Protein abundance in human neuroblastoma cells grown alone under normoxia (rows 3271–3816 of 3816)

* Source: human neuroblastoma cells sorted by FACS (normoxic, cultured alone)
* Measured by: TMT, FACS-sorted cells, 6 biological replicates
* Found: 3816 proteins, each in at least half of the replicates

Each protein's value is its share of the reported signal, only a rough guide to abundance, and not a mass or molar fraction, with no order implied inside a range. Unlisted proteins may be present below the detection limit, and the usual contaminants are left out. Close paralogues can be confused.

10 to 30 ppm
gene,protein name
ABT1,Activator of basal transcription 1
ALDH4A1,"Delta-1-pyrroline-5-carboxylate dehydrogenase, mitochondrial"
ARFGAP1,ADP-ribosylation factor GTPase-activating protein 1
ARFIP2,Arfaptin-2
ATP6AP1,V-type proton ATPase subunit S1
ATP6V1G2,V-type proton ATPase subunit G 2
AZGP1,Zinc-alpha-2-glycoprotein
C2CD5,C2 domain-containing protein 5
CHGA,Chromogranin-A
CTSL,Procathepsin L
DDX51,ATP-dependent RNA helicase DDX51
DNPH1,5-hydroxymethyl-dUMP N-hydrolase
EHBP1,EH domain-binding protein 1
FAHD2A/FAHD2B,"Oxaloacetate tautomerase FAHD2A, mitochondrial"
GEMIN8,Gem-associated protein 8
ISOC2,Isochorismatase domain-containing protein 2
ITPR1,"Inositol 1,4,5-trisphosphate-gated calcium channel ITPR1"
IVNS1ABP,Influenza virus NS1A-binding protein
MECP2,Methyl-CpG-binding protein 2
METTL1,tRNA (guanine-N(7)-)-methyltransferase
MINPP1,Multiple inositol polyphosphate phosphatase 1
MPI,Mannose-6-phosphate isomerase
MRPL52,Large ribosomal subunit protein mL52
MTUS1,Microtubule-associated tumor suppressor 1
NCOR1,Nuclear receptor corepressor 1
NDRG3,Protein NDRG3
NDUFB3,NADH dehydrogenase [ubiquinone] 1 beta subcomplex subunit 3
NSUN5,28S rRNA (cytosine-C(5))-methyltransferase
OSTF1,Osteoclast-stimulating factor 1
PCBP4,Poly(rC)-binding protein 4
PHF10,PHD finger protein 10
PLCB1,"1-phosphatidylinositol 4,5-bisphosphate phosphodiesterase beta-1"
POLDIP2,Polymerase delta-interacting protein 2
PSMC3IP,Homologous-pairing protein 2 homolog
PUM2,Pumilio homolog 2
RAB24,Ras-related protein Rab-24
RABGGTA,Geranylgeranyl transferase type-2 subunit alpha
RBM20,RNA-binding protein 20
SCFD2,Sec1 family domain-containing protein 2
SEC24B,Protein transport protein Sec24B
SLC38A2,Sodium-coupled neutral amino acid symporter 2
SOS1,Son of sevenless homolog 1
STEEP1,STING ER exit protein
SUGP1,SURP and G-patch domain-containing protein 1
THEM6,Protein THEM6
TMF1,TATA element modulatory factor
USP28,Ubiquitin carboxyl-terminal hydrolase 28
VCPIP1,Deubiquitinating protein VCPIP1
VPS45,Vacuolar protein sorting-associated protein 45
VPS52,Vacuolar protein sorting-associated protein 52 homolog
WASH6P/WASH3P/WASH2P/…,WAS protein family homolog 6
YIF1A,Protein YIF1A

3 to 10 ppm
gene,protein name
ABLIM1,Actin-binding LIM protein 1
ACADSB,"Short/branched chain specific acyl-CoA dehydrogenase, mitochondrial"
ACYP1,Acylphosphatase-1
ADAM22,Disintegrin and metalloproteinase domain-containing protein 22
ADAM9,Disintegrin and metalloproteinase domain-containing protein 9
AFG2A,ATPase family gene 2 protein homolog A
AGO3,Protein argonaute-3
ANK2,Ankyrin-2
AP3B2,AP-3 complex subunit beta-2
ARHGAP35,Rho GTPase-activating protein 35
ARHGEF1,Rho guanine nucleotide exchange factor 1
ARL6IP4,ADP-ribosylation factor-like protein 6-interacting protein 4
ARL6IP6,ADP-ribosylation factor-like protein 6-interacting protein 6
ARMCX3,Armadillo repeat-containing X-linked protein 3
ASAH1,Acid ceramidase
ASCC2,Activating signal cointegrator 1 complex subunit 2
ASDURF,ASNSD1 upstream open reading frame protein
ATAD2B,ATPase family AAA domain-containing protein 2B
ATP6AP2,Renin receptor
ATP6V1F,V-type proton ATPase subunit F
ATP8A1,Phospholipid-transporting ATPase IA
BCKDHB,"2-oxoisovalerate dehydrogenase subunit beta, mitochondrial"
BCOR,BCL-6 corepressor
BCS1L,Mitochondrial chaperone BCS1
BORCS6,BLOC-1-related complex subunit 6
BPGM,Bisphosphoglycerate mutase
BRAT1,Integrator complex assembly factor BRAT1
BRD7,Bromodomain-containing protein 7
BTAF1,TATA-binding protein-associated factor 172
C11orf68,UPF0696 protein C11orf68
C1orf198,Uncharacterized protein C1orf198
CABIN1,Calcineurin-binding protein cabin-1
CASKIN2,Caskin-2
CASP2,Caspase-2
CAST,Calpastatin
CBL,E3 ubiquitin-protein ligase CBL
CBX2,Chromobox protein homolog 2
CC2D1A,Coiled-coil and C2 domain-containing protein 1A
CCDC22,Coiled-coil domain-containing protein 22
CCDC51,Mitochondrial potassium channel
CCDC85B,Coiled-coil domain-containing protein 85B
CCDC9,Coiled-coil domain-containing protein 9
CCS,Copper chaperone for superoxide dismutase
CCZ1/CCZ1B,Vacuolar fusion protein CCZ1 homolog
CDC23,Cell division cycle protein 23 homolog
CDC37L1,Hsp90 co-chaperone Cdc37-like 1
CDCA2,Cell division cycle-associated protein 2
CDCA5,Sororin
CDCA8,Borealin
CDKN2AIPNL,CDKN2AIP N-terminal-like protein
CEP131,Centrosomal protein of 131 kDa
CEP97,Centrosomal protein of 97 kDa
CHD1L,Chromodomain-helicase-DNA-binding protein 1-like
CHD2,Chromodomain-helicase-DNA-binding protein 2
CHKA,Choline kinase alpha
CHTF18,Chromosome transmission fidelity protein 18 homolog
CHUK,Inhibitor of nuclear factor kappa-B kinase subunit alpha
CIAO2A,Cytosolic iron-sulfur assembly component 2A
CIZ1,Cip1-interacting zinc finger protein
CLCN3,H(+)/Cl(-) exchange transporter 3
CLGN,Calmegin
CLIP2,CAP-Gly domain-containing linker protein 2
CLK1,Dual specificity protein kinase CLK1
CLK3,Dual specificity protein kinase CLK3
CNN2,Calponin-2
CNOT10,CCR4-NOT transcription complex subunit 10
CNOT11,CCR4-NOT transcription complex subunit 11
CNOT9,CCR4-NOT transcription complex subunit 9
COA1,Cytochrome c oxidase assembly factor 1 homolog
COMMD1,COMM domain-containing protein 1
COMMD6,COMM domain-containing protein 6
COX15,Heme A synthase COX15
CPSF4,Cleavage and polyadenylation specificity factor subunit 4
CRLF3,Cytokine receptor-like factor 3
CRTAP,Cartilage-associated protein
CSNK1D,Casein kinase I isoform delta
CSNK1G1/CSNK1G2,Casein kinase I isoform gamma-1
CUSTOS,Protein CUSTOS
CUTC,Copper homeostasis protein cutC homolog
CXXC1,CXXC-type zinc finger protein 1
DCAKD,Dephospho-CoA kinase domain-containing protein
DDX19B,ATP-dependent RNA helicase DDX19B
DDX31,ATP-dependent DNA helicase DDX31
DENND2B,DENN domain-containing protein 2B
DENND4C,DENN domain-containing protein 4C
DNAAF2,Protein kintoun
DNMBP,Dynamin-binding protein
DOCK11,Dedicator of cytokinesis protein 11
DOHH,Deoxyhypusine hydroxylase
DPP9,Dipeptidyl peptidase 9
DROSHA,Ribonuclease 3
DSN1,Kinetochore-associated protein DSN1 homolog
DUSP3,Dual specificity protein phosphatase 3
EARS2,"Nondiscriminating glutamyl-tRNA synthetase EARS2, mitochondrial"
ECI1,"Enoyl-CoA delta isomerase 1, mitochondrial"
ECT2,Protein ECT2
EHD3,EH domain-containing protein 3
EIF4ENIF1,Eukaryotic translation initiation factor 4E transporter
EIF5A2,Eukaryotic translation initiation factor 5A-2
ELP1,Elongator complex protein 1
EMC4,ER membrane protein complex subunit 4
EME1,Structure-specific endonuclease subunit EME1
EMILIN1,EMILIN-1
EP300,Histone acetyltransferase p300
ERBIN,Erbin
ESYT2,Extended synaptotagmin-2
EVPL,Envoplakin
EXOC8,Exocyst complex component 8
EYA3,Protein phosphatase EYA3
FADD,FAS-associated death domain protein
FAM168A,Protein FAM168A
FBLL1,RNA 2'-O-methyltransferase FBLL1
FBXO7,F-box only protein 7
FLII,Protein flightless-1 homolog
FNBP4,Formin-binding protein 4
FNDC3B,Fibronectin type III domain-containing protein 3B
FOSL2,Fos-related antigen 2
FUT11,GDP-fucose protein O-fucosyltransferase 4
GAK,Cyclin-G-associated kinase
GATA3,Trans-acting T-cell-specific transcription factor GATA-3
GGA3,ADP-ribosylation factor-binding protein GGA3
GHDC,GH3 domain-containing protein
GLB1,Beta-galactosidase
GNA11/GNA14,Guanine nucleotide-binding protein subunit alpha-11
GOLGA5,Golgin subfamily A member 5
GOLM2,Protein GOLM2
GOLPH3L,Golgi phosphoprotein 3-like
GON7,EKC/KEOPS complex subunit GON7
GOSR1,Golgi SNAP receptor complex member 1
GPATCH2,G patch domain-containing protein 2
GPR50,Melatonin-related receptor
GRAMD1A,Protein Aster-A
GRK2,Beta-adrenergic receptor kinase 1
GXYLT1,Glucoside xylosyltransferase 1
HDAC6,Protein deacetylase HDAC6
HEATR6,HEAT repeat-containing protein 6
HERC1,Probable E3 ubiquitin-protein ligase HERC1
HIP1R,Huntingtin-interacting protein 1-related protein
HMMR,Hyaluronan mediated motility receptor
HSP90AB4P,Putative heat shock protein HSP 90-beta 4
HTT,Huntingtin
IDH3G,"Isocitrate dehydrogenase [NAD] subunit gamma, mitochondrial"
IGF1R,Insulin-like growth factor 1 receptor
INCENP,Inner centromere protein
INTS1,Integrator complex subunit 1
INTS11,Integrator complex subunit 11
INTS14,Integrator complex subunit 14
INTS7,Integrator complex subunit 7
IQGAP3,Ras GTPase-activating-like protein IQGAP3
IRF2BP1,Interferon regulatory factor 2-binding protein 1
JAGN1,Protein jagunal homolog 1
JAK1,Tyrosine-protein kinase JAK1
JMJD1C,Probable JmjC domain-containing histone demethylation protein 2C
JMY,Junction-mediating and -regulatory protein
KATNA1,Katanin p60 ATPase-containing subunit A1
KBTBD11,Kelch repeat and BTB domain-containing protein 11
KCNAB2,Voltage-gated potassium channel subunit beta-2
KDM4B,Lysine-specific demethylase 4B
KEAP1,Kelch-like ECH-associated protein 1
KGD4,Alpha-ketoglutarate dehydrogenase component 4
KIAA1549,UPF0606 protein KIAA1549
KIF15,Kinesin-like protein KIF15
KIF18B,Kinesin-like protein KIF18B
KIF20A,Kinesin-like protein KIF20A
KIF26A,Kinesin-like protein KIF26A
KLF16,Krueppel-like factor 16
KMT2D,Histone-lysine N-methyltransferase 2D
KNL1,Outer kinetochore KNL1 complex subunit KNL1
LAMTOR2,Ragulator complex protein LAMTOR2
LEMD3,Inner nuclear membrane protein Man1
LENG8,Leukocyte receptor cluster member 8
LLGL1,Lethal(2) giant larvae protein homolog 1
LPGAT1,Acyl-CoA:lysophosphatidylglycerol acyltransferase 1
LUZP1,Leucine zipper protein 1
LZTS1,Leucine zipper putative tumor suppressor 1
MAGED4,Melanoma-associated antigen D4
MAGOH,Protein mago nashi homolog
MAP2K7,Dual specificity mitogen-activated protein kinase kinase 7
MAP3K1,Mitogen-activated protein kinase kinase kinase 1
MAP3K20,Mitogen-activated protein kinase kinase kinase 20
MAPK9,Mitogen-activated protein kinase 9
MARCHF5,E3 ubiquitin-protein ligase MARCHF5
MASTL,Serine/threonine-protein kinase greatwall
MBLAC2,Acyl-coenzyme A thioesterase MBLAC2
MED14,Mediator of RNA polymerase II transcription subunit 14
MED20,Mediator of RNA polymerase II transcription subunit 20
MED22,Mediator of RNA polymerase II transcription subunit 22
MED24,Mediator of RNA polymerase II transcription subunit 24
MEF2D/MEF2A,Myocyte-specific enhancer factor 2D
MEIS3P1/MEIS2/MEIS3/…,Putative homeobox protein Meis3-like 1
MFF,Mitochondrial fission factor
MFN1,Mitofusin-1
MICAL1,[F-actin]-monooxygenase MICAL1
MICAL3,[F-actin]-monooxygenase MICAL3
MICALL1,MICAL-like protein 1
MKLN1,Muskelin
MLLT1,Protein ENL
MMS19,MMS19 nucleotide excision repair protein homolog
MNAT1,CDK-activating kinase assembly factor MAT1
MOCS2,Molybdopterin synthase catalytic subunit
MPG,DNA-3-methyladenine glycosylase
MPLKIP,M-phase-specific PLK1-interacting protein
MRPL23,Large ribosomal subunit protein uL23m
MRPL34,Large ribosomal subunit protein bL34m
MRPS14,Small ribosomal subunit protein uS14m
MRPS17,Small ribosomal subunit protein uS17m
MSL1,Male-specific lethal 1 homolog
MTCH1,Mitochondrial carrier homolog 1
MYL12A,Myosin regulatory light chain 12A
MYO19,Unconventional myosin-XIX
MYO1C,Unconventional myosin-Ic
MZT2B/MZT2A,Mitotic-spindle organizing protein 2B
NAA30,N-alpha-acetyltransferase 30
NACC1,Nucleus accumbens-associated protein 1
NADK2,"NAD kinase 2, mitochondrial"
NAF1,H/ACA ribonucleoprotein complex non-core subunit NAF1
NAGA,Alpha-N-acetylgalactosaminidase
NAPRT,Nicotinate phosphoribosyltransferase
NCALD,Neurocalcin-delta
NCAPH2,Condensin-2 complex subunit H2
NCOR2,Nuclear receptor corepressor 2
NDUFAF3,NADH dehydrogenase [ubiquinone] 1 alpha subcomplex assembly factor 3
NDUFB7,NADH dehydrogenase [ubiquinone] 1 beta subcomplex subunit 7
NDUFB8,"NADH dehydrogenase [ubiquinone] 1 beta subcomplex subunit 8, mitochondrial"
NFS1,Cysteine desulfurase
NFX1,Transcriptional repressor NF-X1
NOCT,Nocturnin
NOL4L/NOL4,Nucleolar protein 4-like
NOM1,Nucleolar MIF4G domain-containing protein 1
NR0B1,Nuclear receptor subfamily 0 group B member 1
NSG2,Neuronal vesicle trafficking-associated protein 2
NSMCE2,E3 SUMO-protein ligase NSE2
NSMCE3,Non-structural maintenance of chromosomes element 3 homolog
NUBP2,Cytosolic Fe-S cluster assembly factor NUBP2
NUP210,Nuclear pore membrane glycoprotein 210
NVL,Nuclear valosin-containing protein-like
NXT1,NTF2-related export protein 1
OSBPL1A,Oxysterol-binding protein-related protein 1
OTUD4,OTU domain-containing protein 4
PACS1,Phosphofurin acidic cluster sorting protein 1
PAK4,Serine/threonine-protein kinase PAK 4
PALD1,Paladin
PALS2,Protein PALS2
PANK4,4'-phosphopantetheine phosphatase
PCBP3,Poly(rC)-binding protein 3
PDCL,Phosducin-like protein
PDK3,"[Pyruvate dehydrogenase (acetyl-transferring)] kinase isozyme 3, mitochondrial"
PGM2L1,"Glucose 1,6-bisphosphate synthase"
PHC1,Polyhomeotic-like protein 1
PHF23,PHD finger protein 23
PIGK,GPI-anchor transamidase
PIK3CA,"Phosphatidylinositol 4,5-bisphosphate 3-kinase catalytic subunit alpha isoform"
PIK3R2,Phosphatidylinositol 3-kinase regulatory subunit beta
PIP4K2A,Phosphatidylinositol 5-phosphate 4-kinase type-2 alpha
PM20D2,Xaa-Arg dipeptidase
PODXL2,Podocalyxin-like protein 2
POLD3,DNA polymerase delta subunit 3
POLR3D,DNA-directed RNA polymerase III subunit RPC4
POLR3E,DNA-directed RNA polymerase III subunit RPC5
PPIL2,RING-type E3 ubiquitin-protein ligase PPIL2
PPP1R11,E3 ubiquitin-protein ligase PPP1R11
PPP1R13B,Apoptosis-stimulating of p53 protein 1
PRKAG1,5'-AMP-activated protein kinase subunit gamma-1
PRKCI,Protein kinase C iota type
PRORP,Mitochondrial ribonuclease P catalytic subunit
PROX1,Prospero homeobox protein 1
PRR3,Proline-rich protein 3
PSMF1,Proteasome inhibitor PI31 subunit
PSMG3,Proteasome assembly chaperone 3
PTCD1,"Pentatricopeptide repeat-containing protein 1, mitochondrial"
PTPMT1,Phosphatidylglycerophosphatase and protein-tyrosine phosphatase 1
PTPN23,Tyrosine-protein phosphatase non-receptor type 23
PUDP,Pseudouridine-5'-phosphatase
PYGL,"Glycogen phosphorylase, liver form"
Q6ZSR9,Uncharacterized protein FLJ45252
RAD54B,DNA repair and recombination protein RAD54B
RALB,Ras-related protein Ral-B
RCOR3,REST corepressor 3
RDH14,Retinol dehydrogenase 14
RECQL5,ATP-dependent DNA helicase Q5
REPS1,RalBP1-associated Eps domain-containing protein 1
RFX1,MHC class II regulatory factor RFX1
RINT1,RAD50-interacting protein 1
RNASEH2C,Ribonuclease H2 subunit C
RNF169,E3 ubiquitin-protein ligase RNF169
RNF213,E3 ubiquitin-protein ligase RNF213
RNF5,E3 ubiquitin-protein ligase RNF5
RNPC3,RNA-binding region-containing protein 3
ROCK2,Rho-associated protein kinase 2
RP2,Protein XRP2
RP9,Retinitis pigmentosa 9 protein
RPTOR,Regulatory-associated protein of mTOR
RRAGA/RRAGB,Ras-related GTP-binding protein A
RTN4IP1,"NAD(P)H oxidoreductase RTN4IP1, mitochondrial"
RWDD1,RWD domain-containing protein 1
SCAF1,"Splicing factor, arginine/serine-rich 19"
SCAMP4,Secretory carrier-associated membrane protein 4
SCLY,Selenocysteine lyase
SCO2,"Protein SCO2 homolog, mitochondrial"
SELENOK,Selenoprotein K
SEPTIN5,Septin-5
SERINC1,Serine incorporator 1
SETX,Probable helicase senataxin
SH3BP1/BARGIN,SH3 domain-binding protein 1
SH3BP4,SH3 domain-binding protein 4
SH3BP5L,SH3 domain-binding protein 5-like
SH3RF1,E3 ubiquitin-protein ligase SH3RF1
SHANK2,SH3 and multiple ankyrin repeat domains protein 2
SHC1,SHC-transforming protein 1
SHMT1,"Serine hydroxymethyltransferase, cytosolic"
SHOC2,Leucine-rich repeat protein SHOC-2
SIL1,Nucleotide exchange factor SIL1
SLC25A19,Mitochondrial thiamine pyrophosphate carrier
SLC25A25,Mitochondrial adenyl nucleotide antiporter SLC25A25
SLC4A2,Anion exchange protein 2
SLX9,Ribosome biogenesis protein SLX9 homolog
SMAD2/SMAD3,Mothers against decapentaplegic homolog 2
SMAD3,Mothers against decapentaplegic homolog 3
SMARCAL1,SWI/SNF-related matrix-associated actin-dependent regulator of chromatin subfamily A-like protein 1
SMARCD2,SWI/SNF-related matrix-associated actin-dependent regulator of chromatin subfamily D member 2
SMCHD1,Structural maintenance of chromosomes flexible hinge domain-containing protein 1
SMG1,Serine/threonine-protein kinase SMG1
SMG7,Nonsense-mediated mRNA decay factor SMG7
SMG8,Nonsense-mediated mRNA decay factor SMG8
SMG9,Nonsense-mediated mRNA decay factor SMG9
SNRNP35,U11/U12 small nuclear ribonucleoprotein 35 kDa protein
SNX17,Sorting nexin-17
SP1,Transcription factor Sp1
SPART,Spartin
SPECC1L,Cytospin-A
SPG21,Maspardin
SRA1,Steroid receptor RNA activator 1
SRBD1,S1 RNA-binding domain-containing protein 1
SRSF12,Serine/arginine-rich splicing factor 12
SRSF8,Serine/arginine-rich splicing factor 8
SS18,Protein SSXT
ST3GAL4,"CMP-N-acetylneuraminate-beta-galactosamide-alpha-2,3-sialyltransferase 4"
STAU2,Double-stranded RNA-binding protein Staufen homolog 2
STK25,Serine/threonine-protein kinase 25
STK38L,Serine/threonine-protein kinase 38-like
STT3B,Dolichyl-diphosphooligosaccharide--protein glycosyltransferase subunit STT3B
STX4,Syntaxin-4
SUDS3,Sin3 histone deacetylase corepressor complex component SDS3
SUFU,Suppressor of fused homolog
SYF2,Pre-mRNA-splicing factor SYF2
SYNGR1,Synaptogyrin-1
TAF10,Transcription initiation factor TFIID subunit 10
TAF4,Transcription initiation factor TFIID subunit 4
TAF9B/TAF9,Transcription initiation factor TFIID subunit 9B
TAGLN3,Transgelin-3
TARBP1,tRNA (guanosine(18)-2'-O)-methyltransferase TARBP1
TBC1D4,TBC1 domain family member 4
TBC1D5,TBC1 domain family member 5
TCF12,Transcription factor 12
TCP11L1,T-complex protein 11-like protein 1
TDP1,Tyrosyl-DNA phosphodiesterase 1
TFE3,Transcription factor E3
TGOLN2,Trans-Golgi network integral membrane protein 2
THUMPD3,tRNA (guanine(6)-N(2))-methyltransferase THUMP3
TIMM17B,Mitochondrial import inner membrane translocase subunit Tim17-B
TIPIN,TIMELESS-interacting protein
TLN2,Talin-2
TMEM126B,"Complex I assembly factor TMEM126B, mitochondrial"
TMEM230,Transmembrane protein 230
TMEM237,Transmembrane protein 237
TMEM41B,Transmembrane protein 41B
TMUB1,Transmembrane and ubiquitin-like domain-containing protein 1
TOM1,Target of Myb1 membrane trafficking protein
TOMM7,Mitochondrial import receptor subunit TOM7 homolog
TRAF2,TNF receptor-associated factor 2
TRAPPC4,Trafficking protein particle complex subunit 4
TRMU,Mitochondrial tRNA-specific 2-thiouridylase 1
TSPYL5,Testis-specific Y-encoded-like protein 5
TTC17,Tetratricopeptide repeat protein 17
TTC9B,Tetratricopeptide repeat protein 9B
TTYH3,Protein tweety homolog 3
TUT1,Speckle targeted PIP5K1A-regulated poly(A) polymerase
UBE2G2,Ubiquitin-conjugating enzyme E2 G2
UBQLN2,Ubiquilin-2
UHRF2,E3 ubiquitin-protein ligase UHRF2
UIMC1,BRCA1-A complex subunit RAP80
UQCC2,Ubiquinol-cytochrome c reductase complex assembly factor 2
VASN,Vasorin
VASP,Vasodilator-stimulated phosphoprotein
VGLL4,Transcription cofactor vestigial-like protein 4
VIRMA,Protein virilizer homolog
VPS13C,Intermembrane lipid transfer protein VPS13C
VPS16,Vacuolar protein sorting-associated protein 16 homolog
VTI1A,Vesicle transport through interaction with t-SNAREs homolog 1A
VTI1B,Vesicle transport through interaction with t-SNAREs homolog 1B
WIPF2,WAS/WASL-interacting protein family member 2
WRNIP1,ATPase WRNIP1
YIPF3,Protein YIPF3
ZBTB10,Zinc finger and BTB domain-containing protein 10
ZBTB21,Zinc finger and BTB domain-containing protein 21
ZC3H3,Zinc finger CCCH domain-containing protein 3
ZC3HC1,Zinc finger C3HC-type protein 1
ZFAND6,AN1-type zinc finger protein 6
ZFHX3,Zinc finger homeobox protein 3
ZFPM1,Zinc finger protein ZFPM1
ZMYM2,Zinc finger MYM-type protein 2
ZNF217,Zinc finger protein 217
ZNF24,Zinc finger protein 24
ZNF384,Zinc finger protein 384
ZNF687,Zinc finger protein 687

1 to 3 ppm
gene,description
AGTPBP1,Cytosolic carboxypeptidase 1
ANKRD40,Ankyrin repeat domain-containing protein 40
APBB1,Amyloid beta precursor protein binding family B member 1
ARHGEF40,Rho guanine nucleotide exchange factor 40
BCL9,B-cell CLL/lymphoma 9 protein
BNIP3L,BCL2/adenovirus E1B 19 kDa protein-interacting protein 3-like
C1orf122,Uncharacterized protein C1orf122
CCNT2,Cyclin-T2
CDK7,Cyclin-dependent kinase 7
CECR2,Chromatin remodeling regulator CECR2
CHPF,Chondroitin sulfate synthase 2
CKAP2,Cytoskeleton-associated protein 2
COG4,Conserved oligomeric Golgi complex subunit 4
CTDP1,RNA polymerase II subunit A C-terminal domain phosphatase
DCAF1,DDB1- and CUL4-associated factor 1
DNAJB2,DnaJ homolog subfamily B member 2
DNTTIP1,Deoxynucleotidyltransferase terminal-interacting protein 1
DYRK1A/DYRK1B,Dual specificity tyrosine-phosphorylation-regulated kinase 1A
ERAL1,"GTPase Era, mitochondrial"
ERICH1,Glutamate-rich protein 1
FAM210A,Protein FAM210A
FAM83D,Protein FAM83D
FASTKD5,"FAST kinase domain-containing protein 5, mitochondrial"
FOXP1,Forkhead box protein P1
GATB,"Glutamyl-tRNA(Gln) amidotransferase subunit B, mitochondrial"
HMGCR,3-hydroxy-3-methylglutaryl-coenzyme A reductase
INO80,Chromatin-remodeling ATPase INO80
INTS10,Integrator complex subunit 10
IPO13,Importin-13
KANSL2,KAT8 regulatory NSL complex subunit 2
KBTBD2,Kelch repeat and BTB domain-containing protein 2
KCMF1,E3 ubiquitin-protein ligase KCMF1
KIF3C,Kinesin-like protein KIF3C
KIF7,Kinesin-like protein KIF7
L3MBTL3,Lethal(3)malignant brain tumor-like protein 3
LDB2,LIM domain-binding protein 2
LPCAT3,Lysophospholipid acyltransferase 5
LRCH3,DISP complex protein LRCH3
LRRFIP2,Leucine-rich repeat flightless-interacting protein 2
MAGI1,"Membrane-associated guanylate kinase, WW and PDZ domain-containing protein 1"
MANBAL,Protein MANBAL
MAP2K4,Dual specificity mitogen-activated protein kinase kinase 4
MBD1,Methyl-CpG-binding domain protein 1
MED10,Mediator of RNA polymerase II transcription subunit 10
MED12,Mediator of RNA polymerase II transcription subunit 12
MED15,Mediator of RNA polymerase II transcription subunit 15
METTL15,12S rRNA N(4)-cytidine methyltransferase METTL15
MYT1,Myelin transcription factor 1
NRDE2,Nuclear exosome regulator NRDE2
ORMDL1/ORMDL2,ORM1-like protein 1
ORMDL3,ORM1-like protein 3
PCIF1,mRNA (2'-O-methyladenosine-N(6)-)-methyltransferase
PKN1,Serine/threonine-protein kinase N1
PLCB4,"1-phosphatidylinositol 4,5-bisphosphate phosphodiesterase beta-4"
PMF1,Polyamine-modulated factor 1
POLR3B,DNA-directed RNA polymerase III subunit RPC2
PXYLP1,2-phosphoxylose phosphatase 1
RABEP2,Rab GTPase-binding effector protein 2
RBSN,Rabenosyn-5
REPIN1,DNA-binding protein REPIN1
RIPK1,Receptor-interacting serine/threonine-protein kinase 1
RNF25,E3 ubiquitin-protein ligase RNF25
SAPCD2,Suppressor APC domain-containing protein 2
SLC35E1,Solute carrier family 35 member E1
SMYD5,Protein-lysine N-trimethyltransferase SMYD5
SRCAP,Helicase SRCAP
SYNJ1,Synaptojanin-1
SZT2,KICSTOR complex protein SZT2
TACC1,Transforming acidic coiled-coil-containing protein 1
TAF5,Transcription initiation factor TFIID subunit 5
TANC1,Protein TANC1
TAX1BP3,Tax1-binding protein 3
TELO2,Telomere length regulation protein TEL2 homolog
TPRKB,EKC/KEOPS complex subunit TPRKB
TRIM2,Tripartite motif-containing protein 2
TRIM46,Tripartite motif-containing protein 46
TRIM56,E3 ubiquitin-protein ligase TRIM56
TSC1,Hamartin
TTC31,Tetratricopeptide repeat protein 31
UBAC2,Ubiquitin-associated domain-containing protein 2
UBE3C,Ubiquitin-protein ligase E3C
USP42,Ubiquitin carboxyl-terminal hydrolase 42
WDR41,WD repeat-containing protein 41
WWP2,NEDD4-like E3 ubiquitin-protein ligase WWP2
ZNF143,Zinc finger protein 143
ZNF414,Zinc finger protein 414
ZNF593,Zinc finger protein 593
ZNF629,Zinc finger protein 629
ZNF787,Zinc finger protein 787